Title: PF3D7_1130600 (tRNA:m(4)X modification enzyme TRM13), Plasmodium falciparum

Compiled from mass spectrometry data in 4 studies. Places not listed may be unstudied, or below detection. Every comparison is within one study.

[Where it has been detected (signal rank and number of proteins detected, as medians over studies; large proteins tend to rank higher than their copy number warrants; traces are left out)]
* stage V gametocytes | rank 1400 of 2300 (1 study)
* cultured cells | rank 1800 of 3800 (2 studies, 1400 to 2300)
* asexual blood stage (Plasmodium falciparum with Homo sapiens) | rank 3000 of 5900 (1 study)
* gametocytes | rank 3200 of 4700 (1 study)